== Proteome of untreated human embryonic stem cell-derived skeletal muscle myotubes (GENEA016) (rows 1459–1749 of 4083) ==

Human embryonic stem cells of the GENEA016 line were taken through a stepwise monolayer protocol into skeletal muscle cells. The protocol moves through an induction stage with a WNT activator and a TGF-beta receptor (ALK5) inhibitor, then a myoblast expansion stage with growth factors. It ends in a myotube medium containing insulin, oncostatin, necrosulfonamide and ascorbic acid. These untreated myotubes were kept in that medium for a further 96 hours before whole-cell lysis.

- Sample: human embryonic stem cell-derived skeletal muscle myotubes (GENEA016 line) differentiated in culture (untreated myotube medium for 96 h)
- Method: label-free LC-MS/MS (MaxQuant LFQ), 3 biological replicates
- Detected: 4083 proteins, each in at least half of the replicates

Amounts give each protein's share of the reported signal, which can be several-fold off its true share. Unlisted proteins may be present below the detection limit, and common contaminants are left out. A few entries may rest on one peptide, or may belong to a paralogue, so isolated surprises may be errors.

Paraspeckle component 1 (PSPC1): 76 ppm; Protein RER1 (RER1): 76 ppm; Large ribosomal subunit protein bL19m (MRPL19): 76 ppm; Neutral cholesterol ester hydrolase 1 (NCEH1): 76 ppm; Elongator complex protein 1 (ELP1): 76 ppm; Electrogenic aspartate/glutamate antiporter SLC25A12, mitochondrial (SLC25A12): 76 ppm; Elongator complex protein 2 (ELP2): 76 ppm; Aldehyde dehydrogenase family 16 member A1 (ALDH16A1): 76 ppm; Probable E3 ubiquitin-protein ligase HERC4 (HERC4): 76 ppm; ATP-binding cassette sub-family D member 3 (ABCD3): 76 ppm; NADP-dependent malic enzyme (ME1): 76 ppm; Lysine-specific histone demethylase 1A (KDM1A): 76 ppm; G-protein-signaling modulator 1 (GPSM1): 76 ppm.
WW domain-binding protein 2 (WBP2): 76 ppm; U2 snRNP-associated SURP motif-containing protein (U2SURP): 75 ppm; Raftlin (RFTN1): 75 ppm; V-type proton ATPase subunit E 1 (ATP6V1E1/ATP6V1E2): 75 ppm; Acetyl-CoA carboxylase 1 (ACACA/ACACB): 75 ppm; ADP-ribosylhydrolase ARH3 (ADPRS): 75 ppm; Integrin beta-5 (ITGB5): 75 ppm; Lamin-B1 (LMNB1): 75 ppm; Signal recognition particle receptor subunit beta (SRPRB): 75 ppm; Stromal cell-derived factor 2-like protein 1 (SDF2L1): 75 ppm; KH domain-containing RNA-binding protein QKI (QKI): 75 ppm; Tumor protein D54 (TPD52L2): 75 ppm; Protein DEK (DEK): 75 ppm.
Endoplasmic reticulum metallopeptidase 1 (ERMP1): 75 ppm; Monoglyceride lipase (MGLL): 75 ppm; Phosphatidylinositol transfer protein alpha isoform (PITPNA): 75 ppm; ATP-dependent RNA helicase DHX29 (DHX29): 75 ppm; Nuclear pore complex protein Nup107 (NUP107): 75 ppm; ADP-ribosylation factor GTPase-activating protein 1 (ARFGAP1): 75 ppm; BUB3-interacting and GLEBS motif-containing protein ZNF207 (ZNF207): 74 ppm; Nuclear pore complex protein Nup98-Nup96 (NUP98): 74 ppm; Deoxycytidylate deaminase (DCTD): 74 ppm; WASH complex subunit 4 (WASHC4): 74 ppm; Small ribosomal subunit protein uS10 (RPS20): 74 ppm; Tartrate-resistant acid phosphatase type 5 (ACP5): 74 ppm; Splicing factor U2AF 65 kDa subunit (U2AF2): 74 ppm.
Nucleolar complex protein 2 homolog (NOC2L): 74 ppm; Junction plakoglobin (JUP): 74 ppm; Protein scribble homolog (SCRIB): 74 ppm; Poly(U)-binding-splicing factor PUF60 (PUF60): 74 ppm; DnaJ homolog subfamily A member 1 (DNAJA1): 73 ppm; 14-3-3 protein gamma (YWHAG): 73 ppm; Crk-like protein (CRKL): 73 ppm; CCR4-NOT transcription complex subunit 9 (CNOT9): 73 ppm; Tyrosine-protein phosphatase non-receptor type 23 (PTPN23): 73 ppm; Ubiquitin carboxyl-terminal hydrolase 47 (USP47): 73 ppm; 3-hydroxyisobutyryl-CoA hydrolase, mitochondrial (HIBCH): 73 ppm; SLC35A4 upstream open reading frame protein (SLC35A4): 72 ppm; Protein MON2 homolog (MON2): 72 ppm.
Guanine nucleotide-binding protein-like 3 (GNL3): 72 ppm; Protein MEMO1 (MEMO1): 72 ppm; Monocarboxylate transporter 4 (SLC16A3): 72 ppm; Lethal(2) giant larvae protein homolog 1 (LLGL1): 72 ppm; BolA-like protein 2 (BOLA2): 72 ppm; Endoplasmic reticulum transmembrane helix translocase (ATP13A1): 72 ppm; Protein sel-1 homolog 1 (SEL1L): 71 ppm; Phosphomevalonate kinase (PMVK): 71 ppm; Large ribosomal subunit protein uL4m (MRPL4): 71 ppm; Charged multivesicular body protein 4a (CHMP4A): 71 ppm; DnaJ homolog subfamily C member 10 (DNAJC10): 71 ppm; Inositol 1,4,5-trisphosphate-gated calcium channel ITPR3 (ITPR3): 71 ppm; Cysteine desulfurase (NFS1): 71 ppm.
Hepatoma-derived growth factor-related protein 2 (HDGFL2): 71 ppm; Ribosome production factor 2 homolog (RPF2): 71 ppm; Small ribosomal subunit protein mS29 (DAP3): 71 ppm; Spliceosome associated factor 3, U4/U6 recycling protein (SART3): 70 ppm; Spartin (SPART): 70 ppm; Exportin-7 (XPO7/RANBP17): 70 ppm; DNA replication licensing factor MCM3 (MCM3): 70 ppm; Cytochrome c oxidase subunit 6B1 (COX6B1): 70 ppm; Neural cell adhesion molecule L1 (L1CAM): 70 ppm; ADP-ribosylation factor-like protein 1 (ARL1): 70 ppm; Isochorismatase domain-containing protein 2 (ISOC2): 70 ppm; Dynactin subunit 3 (DCTN3): 70 ppm; Large ribosomal subunit protein bL17m (MRPL17): 70 ppm.
Ras-related protein Rab-31 (RAB31): 70 ppm; Periodic tryptophan protein 1 homolog (PWP1): 70 ppm; Ran-binding protein 3 (RANBP3): 70 ppm; Protein PRRC1 (PRRC1): 70 ppm; Extended synaptotagmin-2 (ESYT2): 69 ppm; Pescadillo homolog (PES1): 69 ppm; Small ribosomal subunit protein uS7m (MRPS7): 69 ppm; Signal peptide peptidase-like 2A (SPPL2A): 69 ppm; Lysophospholipase-like protein 1 (LYPLAL1): 69 ppm; Aspartyl aminopeptidase (DNPEP): 69 ppm; Complement C4-A (C4A/C4B): 69 ppm; Translocation protein SEC63 homolog (SEC63): 69 ppm; V-type proton ATPase subunit C 1 (ATP6V1C1): 69 ppm.
Exocyst complex component 1 (EXOC1): 69 ppm; Bcl-2-like protein 13 (BCL2L13): 68 ppm; Cullin-4A (CUL4A): 68 ppm; Arylsulfatase A (ARSA): 68 ppm; ADP-dependent glucokinase (ADPGK): 68 ppm; Vesicle transport protein GOT1B (GOLT1B): 68 ppm; NADH-ubiquinone oxidoreductase chain 1 (MT-ND1): 68 ppm; ADP-ribosylation factor GTPase-activating protein 2 (ARFGAP2): 68 ppm; Sterol 26-hydroxylase, mitochondrial (CYP27A1): 68 ppm; Phosphoserine phosphatase (PSPH): 68 ppm; 3'(2'),5'-bisphosphate nucleotidase 1 (BPNT1): 68 ppm; Bifunctional 3'-phosphoadenosine 5'-phosphosulfate synthase 1 (PAPSS1): 68 ppm; [Pyruvate dehydrogenase (acetyl-transferring)] kinase isozyme 3, mitochondrial (PDK3): 67 ppm.
Helicase MOV-10 (MOV10): 67 ppm; Small glutamine-rich tetratricopeptide repeat-containing protein alpha (SGTA): 67 ppm; Adenylosuccinate synthetase isozyme 2 (ADSS2/ADSS1): 67 ppm; WD40 repeat-containing protein SMU1 (SMU1): 67 ppm; SPARC (SPARC): 67 ppm; Pre-mRNA-processing factor 6 (PRPF6): 67 ppm; Glutaminase kidney isoform, mitochondrial (GLS): 67 ppm; Ubiquitin-like protein NEDD8 (NEDD8): 67 ppm; 7-dehydrocholesterol reductase (DHCR7): 67 ppm; WD repeat-containing protein 36 (WDR36): 66 ppm; Structural maintenance of chromosomes flexible hinge domain-containing protein 1 (SMCHD1): 66 ppm; Golgi reassembly-stacking protein 2 (GORASP2): 66 ppm; Cyclin-dependent kinase 11B (CDK11B): 66 ppm.
Ataxin-2-like protein (ATXN2L): 66 ppm; NAD(P)H-hydrate epimerase (NAXE): 66 ppm; Myozenin-2 (MYOZ2): 66 ppm; Laminin subunit alpha-4 (LAMA4): 66 ppm; Intermembrane lipid transfer protein VPS13D (VPS13D): 66 ppm; Low molecular weight phosphotyrosine protein phosphatase (ACP1): 66 ppm; CAAX prenyl protease 1 homolog (ZMPSTE24): 66 ppm; SWI/SNF complex subunit SMARCC1 (SMARCC1): 66 ppm; SWI/SNF-related matrix-associated actin-dependent regulator of chromatin subfamily A member 4 (SMARCA4): 66 ppm; Protein-lysine 6-oxidase (LOX): 66 ppm; Leucine-rich repeat-containing protein 17 (LRRC17): 66 ppm; Pyrroline-5-carboxylate reductase 1, mitochondrial (PYCR1): 65 ppm; Protein PRRC2C (PRRC2C): 65 ppm.
Obscurin-like protein 1 (OBSL1): 65 ppm; Mitochondrial import inner membrane translocase subunit TIM44 (TIMM44): 65 ppm; Transcription factor p65 (RELA): 65 ppm; GDP-L-fucose synthase (GFUS): 65 ppm; COP9 signalosome complex subunit 8 (COPS8): 65 ppm; Leucyl-cystinyl aminopeptidase (LNPEP): 65 ppm; Palmitoyl-protein thioesterase 1 (PPT1): 65 ppm; Ubiquitin-like modifier-activating enzyme 5 (UBA5): 65 ppm; Pre-rRNA-processing protein TSR1 homolog (TSR1): 65 ppm; UPF0696 protein C11orf68 (C11orf68): 65 ppm; Pleiotropic regulator 1 (PLRG1): 65 ppm; LIM and SH3 domain protein 1 (LASP1): 65 ppm; Alpha-globin transcription factor CP2 (TFCP2): 65 ppm.
TIP41-like protein (TIPRL): 65 ppm; Carnitine O-palmitoyltransferase 2, mitochondrial (CPT2): 64 ppm; ADP-ribosylation factor-like protein 8B (ARL8B): 64 ppm; Flavin reductase (NADPH) (BLVRB): 64 ppm; CUGBP Elav-like family member 1 (CELF1): 64 ppm; Thiosulfate sulfurtransferase (TST): 64 ppm; Fermitin family homolog 2 (FERMT2/FERMT1): 64 ppm; Large ribosomal subunit protein eL22 (RPL22): 64 ppm; CCAAT/enhancer-binding protein zeta (CEBPZ): 64 ppm; Constitutive coactivator of PPAR-gamma-like protein 1 (FAM120A): 64 ppm; Nuclear pore complex protein Nup214 (NUP214): 64 ppm; LIM domain only protein 7 (LMO7): 64 ppm; Exosome RNA helicase MTR4 (MTREX): 64 ppm.
Cullin-3 (CUL3): 64 ppm; Proteasome activator complex subunit 3 (PSME3): 64 ppm; Ras GTPase-activating protein-binding protein 2 (G3BP2): 64 ppm; Glutathione peroxidase 7 (GPX7): 63 ppm; Unconventional myosin-VI (MYO6): 63 ppm; Apoptotic chromatin condensation inducer in the nucleus (ACIN1): 63 ppm; 5'-3' exoribonuclease 2 (XRN2): 63 ppm; Sorting nexin-8 (SNX8): 63 ppm; Treacle protein (TCOF1): 63 ppm; Cullin-7 (CUL7): 63 ppm; Spermine synthase (SMS): 63 ppm; Sphingomyelin phosphodiesterase 4 (SMPD4): 63 ppm; Serine/threonine-protein kinase RIO3 (RIOK3): 63 ppm.
Fatty acid-binding protein 5 (FABP5): 63 ppm; Ankyrin-2 (ANK2): 63 ppm; E3 UFM1-protein ligase 1 (UFL1): 63 ppm; Ras-related protein Rab-27B (RAB27B): 63 ppm; RNA-binding protein 28 (RBM28): 63 ppm; Glycerol-3-phosphate phosphatase (PGP): 63 ppm; Ubiquitin-like protein ISG15 (ISG15): 63 ppm; ADP-ribosylation factor-like protein 2 (ARL2): 62 ppm; NSFL1 cofactor p47 (NSFL1C): 62 ppm; Mitochondrial intermediate peptidase (MIPEP): 62 ppm; Transcription elongation regulator 1 (TCERG1): 62 ppm; DDB1- and CUL4-associated factor 8 (DCAF8): 62 ppm; Serine/threonine-protein phosphatase 5 (PPP5C): 62 ppm.
Bystin (BYSL): 62 ppm; Target of Myb1 membrane trafficking protein (TOM1): 62 ppm; Long-chain fatty acid transport protein 1 (SLC27A1): 62 ppm; Heat shock 70 kDa protein 13 (HSPA13): 62 ppm; UBX domain-containing protein 6 (UBXN6): 62 ppm; Dual E2 ubiquitin-conjugating enzyme/E3 ubiquitin-protein ligase BIRC6 (BIRC6): 62 ppm; Tight junction protein 1 (TJP1): 62 ppm; Leucine-rich repeat-containing protein 40 (LRRC40): 62 ppm; Torsin-1A-interacting protein 2 (TOR1AIP2): 62 ppm; Large ribosomal subunit protein mL38 (MRPL38): 62 ppm; Exocyst complex component 7 (EXOC7): 62 ppm; Actin-related protein 10 (ACTR10): 62 ppm; Elongin-B (ELOB): 61 ppm.
Sec1 family domain-containing protein 1 (SCFD1): 61 ppm; Liver carboxylesterase 1 (CES1): 61 ppm; Rab3 GTPase-activating protein non-catalytic subunit (RAB3GAP2): 61 ppm; Nidogen-2 (NID2): 61 ppm; Mitotic checkpoint protein BUB3 (BUB3): 61 ppm; Superkiller complex protein 2 (SKIC2): 61 ppm; Torsin-1A (TOR1A): 61 ppm; NBAS subunit of NRZ tethering complex (NBAS): 61 ppm; Hydroxymethylglutaryl-CoA lyase, mitochondrial (HMGCL): 61 ppm; COP9 signalosome complex subunit 7a (COPS7A): 61 ppm; 26S proteasome non-ATPase regulatory subunit 9 (PSMD9): 61 ppm; U4/U6 small nuclear ribonucleoprotein Prp31 (PRPF31): 61 ppm; Integrin-linked kinase-associated serine/threonine phosphatase 2C (ILKAP): 61 ppm.
Nucleoprotein TPR (TPR): 60 ppm; Chitinase-3-like protein 1 (CHI3L1): 60 ppm; Inorganic pyrophosphatase 2, mitochondrial (PPA2): 60 ppm; Endoplasmic reticulum aminopeptidase 2 (ERAP2): 60 ppm; Phosphoribosyl pyrophosphate synthase-associated protein 1 (PRPSAP1): 60 ppm; Cleavage and polyadenylation specificity factor subunit 6 (CPSF6): 60 ppm; Multifunctional methyltransferase subunit TRM112-like protein (TRMT112): 60 ppm; Prostaglandin F2 receptor negative regulator (PTGFRN): 60 ppm; DnaJ homolog subfamily C member 7 (DNAJC7): 60 ppm; Aladin (AAAS): 60 ppm; Tyrosine--tRNA ligase, mitochondrial (YARS2): 60 ppm; Caldesmon (CALD1): 60 ppm; Alpha-2-macroglobulin receptor-associated protein (LRPAP1): 60 ppm.
Ubiquitin-protein ligase E3C (UBE3C): 60 ppm; Adenosine 5'-monophosphoramidase HINT3 (HINT3): 60 ppm; Serine/threonine-protein kinase Nek6 (NEK6): 60 ppm; Lipid droplet-associated hydrolase (LDAH): 60 ppm; Mevalonate kinase (MVK): 60 ppm; (E3-independent) E2 ubiquitin-conjugating enzyme (UBE2O): 60 ppm; Vacuolar protein sorting-associated protein 45 (VPS45): 60 ppm; NIF3-like protein 1 (NIF3L1): 60 ppm; Bifunctional 3'-phosphoadenosine 5'-phosphosulfate synthase 2 (PAPSS2): 60 ppm; Deoxyribose-phosphate aldolase (DERA): 60 ppm; Guanylate-binding protein 1 (GBP1): 60 ppm; Alpha-aminoadipic semialdehyde synthase, mitochondrial (AASS): 60 ppm; Tubulin--tyrosine ligase-like protein 12 (TTLL12): 60 ppm.
Pyrroline-5-carboxylate reductase 2 (PYCR2): 59 ppm; Protein transport protein Sec24B (SEC24B): 59 ppm; H/ACA ribonucleoprotein complex subunit DKC1 (DKC1): 59 ppm; Torsin-1B (TOR1B): 59 ppm; FAST kinase domain-containing protein 4 (TBRG4): 59 ppm; Mini-chromosome maintenance complex-binding protein (MCMBP): 59 ppm; Oxaloacetate tautomerase FAHD1, mitochondrial (FAHD1): 59 ppm; Focadhesin (FOCAD): 59 ppm; NEDD8-activating enzyme E1 regulatory subunit (NAE1): 59 ppm; Syntaxin-binding protein 3 (STXBP3): 59 ppm; Serine/threonine-protein kinase 3 (STK3): 59 ppm; Small ribosomal subunit protein mS35 (MRPS35): 59 ppm; Fibronectin type III domain-containing protein 3B (FNDC3B): 59 ppm.
Thioredoxin domain-containing protein 9 (TXNDC9): 59 ppm; TRPM8 channel-associated factor 1 (TCAF1): 59 ppm; FACT complex subunit SPT16 (SUPT16H): 59 ppm; Delta-aminolevulinic acid dehydratase (ALAD): 59 ppm; GTP-binding protein 4 (GTPBP4): 59 ppm; Serine--tRNA ligase, mitochondrial (SARS2): 59 ppm; 45 kDa calcium-binding protein (SDF4): 59 ppm; Complex I assembly factor ACAD9, mitochondrial (ACAD9): 59 ppm; Laminin subunit beta-3 (LAMB3): 58 ppm; Vacuolar protein sorting-associated protein 18 homolog (VPS18): 58 ppm; Peptidyl-prolyl cis-trans isomerase FKBP2 (FKBP2): 58 ppm; Small ribosomal subunit protein bS16m (MRPS16): 58 ppm; Early endosome antigen 1 (EEA1): 58 ppm.
Dipeptidyl peptidase 9 (DPP9): 58 ppm; DnaJ homolog subfamily C member 3 (DNAJC3): 58 ppm; Signal recognition particle subunit SRP72 (SRP72): 58 ppm; Large ribosomal subunit protein mL41 (MRPL41): 58 ppm; ATP-dependent RNA helicase DDX54 (DDX54): 58 ppm; Lanosterol 14-alpha demethylase (CYP51A1): 58 ppm; Interferon-induced protein with tetratricopeptide repeats 5 (IFIT5): 58 ppm; E3 ubiquitin-protein ligase CHIP (STUB1): 58 ppm; Collagen alpha-2(V) chain (COL5A2): 58 ppm; Synaptosomal-associated protein 29 (SNAP29): 58 ppm; Lamina-associated polypeptide 2, isoform alpha (TMPO): 58 ppm; FHF complex subunit HOOK-interacting protein 2B (FHIP2B): 57 ppm; BTB/POZ domain-containing protein KCTD12 (KCTD12/KCTD16): 57 ppm.
Anthrax toxin receptor 2 (ANTXR2): 57 ppm; GTPase-activating protein and VPS9 domain-containing protein 1 (GAPVD1): 57 ppm; Double-stranded RNA-binding protein Staufen homolog 1 (STAU1): 57 ppm; Oxysterol-binding protein 1 (OSBP/OSBP2): 57 ppm; Cytochrome c oxidase subunit 1 (MT-CO1): 57 ppm; Transmembrane protein 14C (TMEM14C): 57 ppm; Unconventional myosin-IXb (MYO9B): 57 ppm; Deubiquitinating protein VCPIP1 (VCPIP1): 57 ppm; 3-beta-hydroxysteroid-Delta(8),Delta(7)-isomerase (EBP): 57 ppm; Isoamyl acetate-hydrolyzing esterase 1 homolog (IAH1): 57 ppm; Large ribosomal subunit protein mL37 (MRPL37): 57 ppm; 28S rRNA (cytosine(4447)-C(5))-methyltransferase (NOP2): 57 ppm; Ubiquilin-1 (UBQLN1): 57 ppm.
Mannose-6-phosphate isomerase (MPI): 57 ppm; Chitobiosyldiphosphodolichol beta-mannosyltransferase (ALG1): 57 ppm; Mitochondrial import receptor subunit TOM22 homolog (TOMM22): 57 ppm; Protein unc-45 homolog A (UNC45A): 57 ppm; Dynactin subunit 6 (DCTN6): 56 ppm.